# Rattus norvegicus POU domain, class 2, transcription factor 1 (Pou2f1)

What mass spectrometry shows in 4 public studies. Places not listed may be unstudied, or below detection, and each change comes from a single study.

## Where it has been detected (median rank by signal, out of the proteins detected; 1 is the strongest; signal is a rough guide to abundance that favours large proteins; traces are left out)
heart primordium; #2900 of 7200 (1 study)
cultured neuronal cells; #3200 of 6300 (1 study)
thymus; #2700 of 3800 (1 study)
primitive heart tube; #3700 of 7100 (1 study)
INS-1E cells; #5300 of 10000 (1 study)